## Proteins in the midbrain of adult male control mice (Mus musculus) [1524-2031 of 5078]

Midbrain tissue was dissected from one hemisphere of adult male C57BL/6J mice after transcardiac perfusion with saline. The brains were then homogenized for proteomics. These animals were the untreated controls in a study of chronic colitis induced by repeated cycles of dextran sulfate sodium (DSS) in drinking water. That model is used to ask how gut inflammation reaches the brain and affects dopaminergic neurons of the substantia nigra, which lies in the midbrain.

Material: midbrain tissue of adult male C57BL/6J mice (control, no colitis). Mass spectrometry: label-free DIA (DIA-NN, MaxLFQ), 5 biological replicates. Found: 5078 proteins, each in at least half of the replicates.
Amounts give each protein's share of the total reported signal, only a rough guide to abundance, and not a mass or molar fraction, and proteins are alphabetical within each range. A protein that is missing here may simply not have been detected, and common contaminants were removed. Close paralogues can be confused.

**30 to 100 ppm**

| Gene name | Protein id |
| --- | --- |
| 4931406C07Rik | A0A1L1SSF8 |
| 5031439G07Rik | B1APX2 |
| 8030462N17Rik | Q0VAW6 |
| Aacs | Q9D2R0 |
| Aamp | J3QN89 |
| Abcf3 | Q8K268 |
| Abhd4 | Q8VD66 |
| Abi2 | P62484 |
| Acan | Q61282 |
| Acin1 | Q9JIX8 |
| Acot1 | O55137 |
| Acp6 | Q8BP40 |
| Actl6b | Q99MR0 |
| Actr10 | Q9QZB7 |
| Acy3 | Q91XE4 |
| Adam23 | Q9R1V7 |
| Afdn | Q9QZQ1 |
| Agap1 | Q8BXK8 |
| Agfg1 | Q8K2K6 |
| Agpat1 | O35083 |
| Agt | P11859 |
| Ak5 | Q920P5 |
| Akr7a2 | Q8CG76 |
| Aldh18a1 | Q9Z110 |
| Aldh1b1 | Q9CZS1 |
| Alyref | O08583 |
| Amer2 | Q8CCJ4 |
| Ankrd17 | Q99NH0 |
| Ankrd29 | D3YTU5 |
| Ap3m1 | Q9JKC8 |
| Apc | Q61315 |
| Apeh | Q8R146 |
| Apip | Q9WVQ5 |
| Aplp2 | Q06335 |
| Apoa1 | Q00623 |
| Aprt | P08030 |
| Arfip1 | G5E8V9 |
| Arglu1 | Q3UL36 |
| Arhgap35 | Q91YM2 |
| Arhgap5 | P97393 |
| Arhgdib | Q61599 |
| Arhgef6 | Q8K4I3 |
| Arl2bp | Q9D385 |
| Arpc3 | Q9JM76 |
| Arpc5 | Q9CPW4 |
| Asap1 | Q9QWY8 |
| Aspscr1 | Q8VBT9 |
| Ate1 | Q9Z2A5 |
| Atg16l1 | Q8C0J2 |
| Atg4b | Q8BGE6 |
| Atg7 | Q9D906 |
| Atl2 | Q6PA06 |
| Atp2b1 | G5E829 |
| Atp2b3 | A2ALL9 |
| Atp5pb | Q9CQQ7 |
| Atp8a1 | P70704 |
| Atxn2 | O70305 |
| AW551984 | Q8BGF0 |
| Baiap2 | Q8BKX1 |
| Baiap3 | Q80TT2 |
| Bcam | Q9R069 |
| Bcas3 | Q8CCN5 |
| Bcat2 | O35855 |
| Bckdhb | Q6P3A8 |
| Bles03 | Q8VD62 |
| Borcs5 | Q9D920 |
| Brcc3 | P46737 |
| Bsg | P18572 |
| Bzw2 | Q91VK1 |
| C1qa | P98086 |
| C1qb | P14106 |
| C2cd2l | Q80X80 |
| Cacna2d1 | O08532 |
| Cadm2 | Q8BLQ9 |
| Cald1 | E9QA16 |
| Camk2g | Q923T9 |
| Camlg | P49070 |
| Caprin1 | Q60865 |
| Carm1 | Q9WVG6 |
| Cat | P24270 |
| Cavin1 | O54724 |
| Cbs | Q91WT9 |
| Cbx3 | P23198 |
| Ccdc136 | Q3TVA9 |
| Ccdc22 | Q9JIG7 |
| Ccdc43 | Q9CR29 |
| Ccdc91 | Q9D8L5 |
| Ccdc93 | Q7TQK5 |
| Cd2ap | Q9JLQ0 |
| Cd44 | P15379 |
| Cdc42ep4 | Q9JM96 |
| Cdk9 | Q99J95 |
| Chd4 | Q6PDQ2 |
| Chl1 | P70232 |
| Ciapin1 | Q8WTY4 |
| Cirbp | P60824 |
| Cit | P49025 |
| Clasp1 | Q80TV8 |
| Clip1 | Q922J3 |
| Clpp | O88696 |
| Clstn1 | Q9EPL2 |
| Clu | Q06890 |
| Cmbl | Q8R1G2 |
| Cntnap1 | O54991 |
| Coasy | Q9DBL7 |
| Commd10 | Q8JZY2 |
| Commd3 | Q63829 |
| Coro2a | Q8C0P5 |
| Coro7 | Q9D2V7 |
| Cox4i1 | P19783 |
| Cpt2 | P52825 |
| Cryz | P47199 |
| Cryzl1 | Q921W4 |
| Cryzl2 | Q3UNZ8 |
| Csad | Q9DBE0 |
| Csk | P41241 |
| Csnk1a1 | Q8BK63 |
| Csnk1d | Q9DC28 |
| Csnk2a1 | Q60737 |
| Cst3 | P21460 |
| Cstb | Q62426 |
| Ctnna2 | Q61301 |
| Ctnnd1 | P30999 |
| Ctps1 | P70698 |
| Cutc | Q9D8X1 |
| Dcaf1 | Q80TR8 |
| Dcps | Q9DAR7 |
| Dctn6 | Q9WUB4 |
| Ddost | O54734 |
| Ddx19b | Q8BZY3 |
| Ddx23 | D3Z0M9 |
| Ddx42 | Q810A7 |
| Ddx46 | Q569Z5 |
| Dek | Q7TNV0 |
| Dennd10 | Q9D8N2 |
| Dglucy | Q8BH86 |
| Dhrs7b | Q99J47 |
| Dip2c | B2RQ71 |
| Dis3l2 | Q8CI75 |
| Dlg3 | P70175 |
| Dmac2l | Q9CRA7 |
| Dnaja4 | Q9JMC3 |
| Dnajb11 | Q99KV1 |
| Dnajc3 | Q91YW3 |
| Dnajc7 | Q9QYI3 |
| Dnm2 | P39054 |
| Dop1a | Q8BL99 |
| Dpy19l1 | A6X919 |
| Dst | Q91ZU6 |
| Eftud2 | O08810 |
| Ehd4 | Q9EQP2 |
| Eif2a | Q8BJW6 |
| Eif2s3x | Q9Z0N1 |
| Elavl3 | Q60900 |
| Elp2 | Q91WG4 |
| Elp3 | Q9CZX0 |
| Emc1 | Q8C7X2 |
| Enpp6 | Q8BGN3 |
| Ephx1 | Q9D379 |
| Ephx2 | P34914 |
| Epn2 | Q8CHU3 |
| Erc1 | Q99MI1 |
| Ergic1 | Q9DC16 |
| Erp44 | Q9D1Q6 |
| Etnppl | Q8BWU8 |
| Evi5l | H3BKQ3 |
| Exoc5 | Q3TPX4 |
| Exoc8 | Q6PGF7 |
| Fam169a | Q5XG69 |
| Fam91a1 | Q3UVG3 |
| Fhip2a | Q8CDM8 |
| Fhit | O89106 |
| Fkbp5 | Q64378 |
| Fntb | Q8K2I1 |
| Fxr2 | Q9WVR4 |
| Gaa | P70699 |
| Gabarapl1 | Q8R3R8 |
| Galk2 | Q68FH4 |
| Ganc | Q8BVW0 |
| Gap43 | P06837 |
| Gas7 | Q60780 |
| Gcdh | Q60759 |
| Gdap1l1 | Q8VE33 |
| Gdpgp1 | Q3TLS3 |
| Gga1 | Q8R0H9 |
| Gipc1 | Q9Z0G0 |
| Gmpr2 | Q99L27 |
| Gnaz | O70443 |
| Grpel1 | Q99LP6 |
| Gucy1a1 | Q9ERL9 |
| Gys1 | Q9Z1E4 |
| H1f10 | Q80ZM5 |
| H2aj | Q8R1M2 |
| Haghl | Q9DB32 |
| Hdac2 | P70288 |
| Hdac6 | Q9Z2V5 |
| Hectd1 | Q69ZR2 |
| Hectd3 | Q3U487 |
| Hectd4 | E9Q2E4 |
| Herc1 | E9PZP8 |
| Herc4 | Q6PAV2 |
| Hexim1 | Q8R409 |
| Hibadh | Q99L13 |
| Hid1 | Q8R1F6 |
| Hnrnpab | Q99020 |
| Homer1 | Q9Z2Y3 |
| Hsd17b10 | O08756 |
| Hsd17b4 | P51660 |
| Hyou1 | Q9JKR6 |
| Iba57 | Q8CAK1 |
| Ica1 | P97411 |
| Idi1 | P58044 |
| Ifit3 | Q64345 |
| Ilk | O55222 |
| Inpp4a | Q9EPW0 |
| Ipo9 | Q91YE6 |
| Itpka | Q8R071 |
| Kctd16 | Q5DTY9 |
| Kif3b | Q61771 |
| Kif5a | P33175 |
| Kifbp | Q6ZPU9 |
| Kpna6 | O35345 |
| Kyat1 | Q8BTY1 |
| L2hgdh | Q91YP0 |
| Lcmt1 | A2RTH5 |
| Lcp1 | Q61233 |
| Limk1 | P53668 |
| Llgl1 | Q80Y17 |
| Lmnb2 | P21619 |
| Lrp1 | Q91ZX7 |
| Lrrc40 | Q9CRC8 |
| Lsamp | Q8BLK3 |
| Lsm14a | Q8K2F8 |
| Lysmd1 | Q9D0E3 |
| Lysmd2 | Q9D7V2 |
| Man2c1 | Q91W89 |
| Map2k6 | P70236 |
| Map4k5 | Q8BPM2 |
| Mapre1 | Q61166 |
| Mcm7 | Q61881 |
| Mecr | Q9DCS3 |
| Mettl26 | Q9DCS2 |
| Mical3 | Q8CJ19 |
| Mink1 | Q9JM52 |
| Mlf2 | Q99KX1 |
| Mms19 | Q9D071 |
| Mob1b/Mob1a | Q8BPB0 |
| Mocs3 | A2BDX3 |
| Mon2 | Q80TL7 |
| Mpi | Q924M7 |
| Mrpl44 | Q9CY73 |
| Msto1 | Q2YDW2 |
| Mta2 | Q9R190 |
| Mterf2 | Q8BKY8 |
| Mtor | Q9JLN9 |
| Myh9 | Q8VDD5 |
| Naa10 | Q9QY36 |
| Naa25 | Q8BWZ3 |
| Naa35 | Q6PHQ8 |
| Naa50 | Q6PGB6 |
| Ncald | Q91X97 |
| Nck1 | Q99M51 |
| Ndufs1 | Q91VD9 |
| Ndufs2 | Q91WD5 |
| Ndufs7 | Q9DC70 |
| Ndufv1 | Q91YT0 |
| Necab2 | Q91ZP9 |
| Nfib | P97863 |
| Nhlrc2 | Q8BZW8 |
| Nipsnap2 | O55126 |
| Nipsnap3b | Q9CQE1 |
| Nisch | Q80TM9 |
| Nit1 | Q8VDK1 |
| Nlgn3 | Q8BYM5 |
| Nme3 | Q9WV85 |
| Nploc4 | P60670 |
| Nqo2 | Q9JI75 |
| Nrbp1 | Q99J45 |
| Nrxn1 | Q9CS84 |
| Nsmf | Q99NF2 |
| Nt5c1a | A3KFX0 |
| Nt5c3b | Q3UFY7 |
| Ntm | Q99PJ0 |
| Nudcd1 | Q6PIP5 |
| Nudt9 | Q8BVU5 |
| Numb | Q9QZS3 |
| Nup205 | A0A0J9YUD5 |
| Ocrl | Q6NVF0 |
| Opa1 | P58281 |
| Osbp | Q3B7Z2 |
| Osbpl6 | Q8BXR9 |
| Osbpl9 | A2A8Z1 |
| Otud6b | Q8K2H2 |
| Pabpc4 | A3KFU5 |
| Pabpn1 | Q8CCS6 |
| Pacs2 | Q3V3Q7 |
| Pank4 | Q80YV4 |
| Paox | Q8C0L6 |
| Papss1 | Q60967 |
| Parg | O88622 |
| Pcdh1 | Q8CFX3 |
| Pclo | Q9QYX7 |
| Pdcd5 | P56812 |
| Pdcl | Q9DBX2 |
| Pde6d | O55057 |
| Pdpr | Q7TSQ8 |
| Pef1 | Q8BFY6 |
| Pfdn1 | Q9CWM4 |
| Pgbd5 | D3YZI9 |
| Phb1 | P67778 |
| Pik3r4 | Q8VD65 |
| Pip4k2c | Q91XU3 |
| Pitpnb | P53811 |
| Pla2g7 | Q60963 |
| Plcl2 | Q8K394 |
| Plekhb1 | Q9QYE9 |
| Plekhd1 | B2RPU2 |
| Plpbp | Q9Z2Y8 |
| Poglut1 | Q8BYB9 |
| Por | P37040 |
| Ppm1b | P36993 |
| Ppox | P51175 |
| Ppp1r12a | Q9DBR7 |
| Ppp1r12c | Q3UMT1 |
| Ppp1r1b | Q60829 |
| Ppp1r21 | Q3TDD9 |
| Ppp2r2d | Q925E7 |
| Ppp2r5a | Q6PD03 |
| Ppp2r5b | Q6PD28 |
| Ppp2r5c | Q60996 |
| Ppp4c | P97470 |
| Ppt1 | O88531 |
| Prkaa1 | Q5EG47 |
| Prkab2 | Q6PAM0 |
| Prkag1 | O54950 |
| Prpf8 | Q99PV0 |
| Prrc2c | Q3TLH4 |
| Prune2 | Q52KR3 |
| Psmd9 | Q9CR00 |
| Psme3ip1 | Q91WE2 |
| Pspc1 | Q8R326 |
| Ptgr2 | Q8VDQ1 |
| Ptp4a1 | Q63739 |
| Ptpn9 | O35239 |
| Ptprc | P06800 |
| Ptprd | Q64487 |
| Pvalb | P32848 |
| Qars1 | Q8BML9 |
| Rab11fip5 | Q8R361 |
| Rab12 | P35283 |
| Rab1a | P62821 |
| Rab3c | P62823 |
| Rabgap1 | A2AWA9 |
| Rabgef1 | Q9JM13 |
| Ralbp1 | Q62172 |
| Rasal1 | Q9Z268 |
| Rasgrf2 | P70392 |
| Rbbp4 | Q60972 |
| Rbbp7 | Q60973 |
| Rcan1 | Q9JHG6 |
| Rcc2 | Q8BK67 |
| Reep1 | Q8BGH4 |
| Reep2 | Q8VCD6 |
| Reps1 | O54916 |
| Rfc2 | Q9WUK4 |
| Rfc4 | Q99J62 |
| Rheb | Q921J2 |
| Ric8a | Q3TIR3 |
| Rims3 | Q80U57 |
| Rit2 | P70425 |
| Rnf123 | Q5XPI3 |
| Rnf25 | Q9QZR0 |
| Rnps1 | Q99M28 |
| Rpl35a | O55142 |
| Rps26 | P62855 |
| Rptor | Q8K4Q0 |
| Rragc | Q99K70 |
| Rwdd4 | Q9CPR1 |
| Ryr2 | E9Q401 |
| Sacs | Q9JLC8 |
| Samm50 | Q8BGH2 |
| Sardh | Q99LB7 |
| Sarnp | Q9D1J3 |
| Sash1 | P59808 |
| Sccpdh | Q8R127 |
| Scrn2 | Q8VCA8 |
| Scyl2 | Q8CFE4 |
| Sec23ip | Q6NZC7 |
| Sec24b | Q80ZX0 |
| Sec61b | Q9CQS8 |
| Serpinb9 | O08797 |
| Serpini1 | O35684 |
| Setd3 | Q91WC0 |
| Sf3b1 | Q99NB9 |
| Sf3b3 | Q921M3 |
| Sh2b1 | Q91ZM2 |
| Sh3gl1 | Q62419 |
| Sh3gl3 | Q62421 |
| Sh3kbp1 | Q8R550 |
| Shank1 | D3YZU1 |
| Skic3 | F8VPK0 |
| Slc1a2 | P43006 |
| Slc25a11 | Q9CR62 |
| Slc30a3 | P97441 |
| Slc3a2 | P10852 |
| Slc4a4 | O88343 |
| Slc6a1 | P31648 |
| Smap2 | Q7TN29 |
| Smcr8 | Q3UMB5 |
| Snap29 | Q9ERB0 |
| Snrnp200 | Q6P4T2 |
| Snrpa1 | P57784 |
| Snx15 | Q91WE1 |
| Snx16 | Q8C080 |
| Snx17 | Q8BVL3 |
| Sorbs1 | Q62417 |
| Sos1 | Q62245 |
| Spart | Q8R1X6 |
| Spin1 | Q61142 |
| Spryd4 | Q91WK1 |
| Sptb | P15508 |
| Src | P05480 |
| Srcin1 | Q9QWI6 |
| Srgap2 | Q91Z67 |
| Srp72 | E9Q740 |
| Srpk2 | O54781 |
| Srrm2 | Q8BTI8 |
| Ssb | P32067 |
| Stam | P70297 |
| Stk32c | Q8QZV4 |
| Stk39 | Q9Z1W9 |
| Strn4 | P58404 |
| Stub1 | Q9WUD1 |
| Stx1a | O35526 |
| Supt5h | O55201 |
| Surf4 | Q64310 |
| Syn3 | Q8JZP2 |
| Syne1 | Q6ZWR6 |
| Synrg | Q5SV85 |
| Tagln2 | Q9WVA4 |
| Tango2 | P54797 |
| Tars2 | Q3UQ84 |
| Tars3 | Q8BLY2 |
| Tbc1d10b | Q8BHL3 |
| Tbc1d17 | Q8BYH7 |
| Tbc1d9b | Q5SVR0 |
| Tbcd | Q8BYA0 |
| Tbce | Q8CIV8 |
| Tceal5 | Q8CCT4 |
| Tecpr1 | Q80VP0 |
| Tgm2 | P21981 |
| Tial1 | P70318 |
| Timm44 | O35857 |
| Tk2 | Q9R088 |
| Tkfc | Q8VC30 |
| Tmod2 | Q9JKK7 |
| Tmx1 | Q8VBT0 |
| Tnc | Q80YX1 |
| Tnpo3 | Q6P2B1 |
| Tom1 | O88746 |
| Tomm70 | Q9CZW5 |
| Top1 | Q04750 |
| Tpmt | O55060 |
| Tpr | F6ZDS4 |
| Tpt1 | P63028 |
| Trappc1 | Q5NCF2 |
| Trappc12 | Q8K2L8 |
| Trappc9 | Q3U0M1 |
| Trnt1 | Q8K1J6 |
| Tsc2 | Q61037 |
| Tspyl4 | Q8VD63 |
| Ttc7b | E9Q6P5 |
| Txndc5 | Q91W90 |
| Uap1 | Q91YN5 |
| Ube2r2 | Q6ZWZ2 |
| Ube4b | Q9ES00 |
| Ubqln2 | Q9QZM0 |
| Ubxn1 | Q922Y1 |
| Uchl3 | Q9JKB1 |
| Uckl1 | Q91YL3 |
| Uprt | B1AVZ0 |
| Uqcc1 | Q9CWU6 |
| Usp10 | P52479 |
| Usp11 | Q99K46 |
| Usp15 | Q8R5H1 |
| Vbp1 | P61759 |
| Vcpip1 | Q8CDG3 |
| Vgf | Q0VGU4 |
| Vps13c | Q8BX70 |
| Vps33b | P59016 |
| Vps36 | Q91XD6 |
| Vps45 | P97390 |
| Vps52 | Q8C754 |
| Vps53 | Q8CCB4 |
| Vwa5a | Q99KC8 |
| Vwa8 | Q8CC88 |
| Washc3 | Q9CR27 |
| Washc4 | Q3UMB9 |
| Washc5 | Q8C2E7 |
| Wdfy3 | Q6VNB8 |
| Wdr44 | Q6NVE8 |
| Wnk2 | Q3UH66 |
| Wwox | Q91WL8 |
| Xpo5 | Q924C1 |
| Yars2 | Q8BYL4 |
| Ykt6 | Q9CQW1 |
| Zbtb8os | Q505B7 |
| Zc2hc1a | Q8BJH1 |